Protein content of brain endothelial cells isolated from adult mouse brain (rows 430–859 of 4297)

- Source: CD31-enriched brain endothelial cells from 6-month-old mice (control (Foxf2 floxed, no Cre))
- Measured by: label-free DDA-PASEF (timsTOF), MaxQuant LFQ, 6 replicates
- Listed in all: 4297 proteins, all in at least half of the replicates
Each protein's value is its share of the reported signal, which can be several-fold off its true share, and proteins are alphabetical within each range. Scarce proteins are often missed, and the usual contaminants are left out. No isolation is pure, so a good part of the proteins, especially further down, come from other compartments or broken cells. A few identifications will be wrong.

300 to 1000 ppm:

- Acaa1a/Acaa1b
- Acads
- Acbd5
- Acot13
- Acsf2
- Acsl3
- Actr1a
- Actr2
- Add1
- Aifm1
- Ak4
- Akr1b1
- Aldh3a2
- Alyref/Alyref2
- Anxa11
- Anxa2
- Anxa6
- Anxa7
- Ap2b1
- Apmap
- Apoo
- Arf6
- Arfip1
- Arhgap1
- Arhgdib
- Arl6ip5
- Arpc3
- Arpc4
- Atl3
- Atp1a3
- Atp2a2
- Atp2a3
- Atp2b2
- Atp6v1a
- Atp6v1b2
- Atp6v1g1
- Atrx
- B2m
- Baz1b
- Bcap31
- Bphl
- C1qbp
- Ca4
- Cab39l
- Calm3/Calm2/Calm1
- Capg
- Capzb
- Cat
- Cav2
- Ccdc150
- Cct5
- Cd151
- Cd47
- Cd9
- Cdipt
- Cend1
- Cfl2
- Chchd3
- Ckmt1
- Cldn5
- Clpp
- Cltb
- Clybl
- Cndp2
- Cnn3
- Cope
- Cpt1a
- Cpt2
- Crocc
- Ctnna1
- Ctnnb1
- Cttn
- Cul4a
- Cyp2d22
- Dctn2
- Ddc
- Ddost
- Ddx39b
- Ddx5
- Dhx29
- Dnajb11
- Dync1h1
- Ebp
- Ech1
- Eci2
- Eef1b
- Eef1d
- Eef1g
- Ehd2
- Eif4h
- Eif5a/Eif5a2
- Emc2
- Endod1
- Entpd1
- Eps15
- Erp29
- Erp44
- Esd
- Esyt1
- Ewsr1
- Fermt2
- Fis1
- Fkbp1a
- Fkbp2
- Flt1
- Fmo1
- Gaa
- Glod4
- Gltp
- Gmfb
- Gna11
- Gng12
- Gng2
- Golga5
- Got1
- Gpx1
- Grn
- Gsn
- Gstk1
- H1-1
- H2az2/H2az1
- Hacd3
- Hdgf
- Hectd4
- Hmgb2
- Hmgn2
- Hnrnpa0
- Hnrnpab
- Hnrnpc
- Hnrnpf
- Hnrnpm
- Hnrnpul1
- Hnrnpul2
- Hprt1
- Hsd17b11
- Hsd17b12
- Hsd17b4
- Hspa4
- Hyou1
- Iars2
- Idh1
- Ilk
- Isg15
- Isyna1
- Kgd4
- Kif13b
- Lamp1
- Lasp1
- Lbr
- Lmnb1
- Lmnb2
- Lonp1
- Lta4h
- Ltc4s
- Manf
- Mapre1
- Matr3
- Mecp2
- Mgst3
- Micos13
- Mpc1
- Mpc2
- mt-Co3/Cerk
- Mtarc2
- Mtch2
- Mtco1
- Mtpn
- Myh14
- Myl12b
- Mylk
- Nampt
- Naxd
- Naxe
- Ndufa10
- Ndufa11
- Ndufa2
- Ndufab1
- Ndufb1
- Ndufb3
- Ndufb7
- Ndufc2
- Ndufs5
- Ndufs6
- Ndufs7
- Nherf1
- Niban2
- Nomo1
- Nrp1
- Nsfl1c
- Nucb1
- Nudt7
- Oat
- Ociad1
- Ocln
- Osbpl1a
- Pabpc1
- Pakap
- Palm
- Pcbp2
- Pcmt1
- Pdhx
- Pdlim5
- Pea15
- Pfkl
- Pfkp
- Pgd
- Pgrmc2
- Phb1
- Picalm
- Pitpna
- Pls3
- Pnp
- Ppp3ca
- Prkcsh
- Prpf19
- Prpf8
- Psmb3
- Psmb4
- Pspc1
- Ptbp1
- Ptges3
- Pygb
- Qdpr
- Rab10
- Rab1b
- Rab5c
- Rack1
- Rap1a
- Rap2a
- Rbm3
- Rbp1
- Rdx
- Rhog
- Rnh1
- Rpl10/Rpl10l
- Rpl10a
- Rpl13
- Rpl14
- Rpl15
- Rpl21
- Rpl22
- Rpl24
- Rpl26
- Rpl28
- Rpl3
- Rpl30
- Rpl31
- Rpl32
- Rpl35
- Rpl5
- Rpl6
- Rpl7
- Rpl7a
- Rpl8
- Rpl9
- Rplp2
- Rpn1
- Rps11
- Rps14
- Rps15
- Rps15a
- Rps17
- Rps19
- Rps2
- Rps20
- Rps3a
- Rps4x
- Rps6
- Rps7
- Rps8
- Rps9
- Rras
- Rsu1
- S100a13
- S100a9
- Scamp1
- Scarb2
- Scp2
- Sec13
- Sec22b
- Serbp1
- Serpinh1
- Sfxn1
- Sh3bgrl3
- Slc25a1
- Slc25a11
- Slc25a13
- Slc25a18
- Slc25a46
- Slc4a1
- Slc4a5
- Slc6a11
- Slco1a4
- Snd1
- Snrpd2
- Sorbs2
- Src
- Sri
- Srsf1
- Srsf2
- Srsf3
- Srsf6
- Ssr1
- St13
- Tardbp
- Tcp1
- Tecr
- Tf
- Tfrc
- Timm13
- Tjp1
- Tm9sf2
- Tm9sf3
- Tmed7
- Tmed9
- Tmsb10
- Tns1
- Tomm22
- Tpd52
- Tpd52l2
- Tpm3
- Tppp3
- Tpt1
- Tra2b
- Tsc22d1
- Tst
- Ttn
- Tuba4a
- Tubb4a
- U2surp
- Ube2n
- Uggt1
- Uqcrq
- Vamp2
- Vapa
- Vta1
- Vwa5a
- Ybx1
- Ywhah
- Zmpste24

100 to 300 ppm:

- Abhd14b
- Acaca
- Acot9/Acot10
- Acsl6
- Ahcyl1
- Ap2a1
- Aqp4
- Arl6ip1
- Arpc1b
- Banf1
- Bpnt1
- Cbx3
- Cct2
- Cct3
- Cct6a
- Cct8
- Cd2ap
- Copa
- Copb2
- Copg1
- Coro1b
- Cr1l
- Cyb5r1
- Ddah1
- Dnm2
- Dync1i2
- Eif1
- Elavl1
- Enpep
- Fam162a
- Fcgrt
- Gbp2
- Git2
- Gnao1
- Gnaq
- Gnpda1
- Hmgcl
- Hnrnpr
- Hspa2
- Ilf3
- Kif5b
- Kpnb1
- Lamp2
- Lrrc59
- Lsm2
- Marcks
- Mcee
- Mesd
- Mxra7
- Myl9
- Nap1l1
- Ndrg2
- Ndufv3
- Nes
- Nos3
- Pafah1b2
- Pak2
- Pcyox1
- Por
- Prkar1a
- Psma5
- Psma6
- Psma7
- Psmb1
- Ptgr3
- Purb
- Pxn
- Pygm
- QNG1
- Rida
- Rpl13a
- Rpl27
- Rps21
- Rps27
- Samm50
- Sec23a
- Septin8
- Septin9
- Sh3bgrl
- Srsf7
- Ssr4
- Stom
- Timm8a1
- Tmem30a
- Tmx3
- Trim28
- Tubb2a
- Ube2l3
- Usp5
- Vapb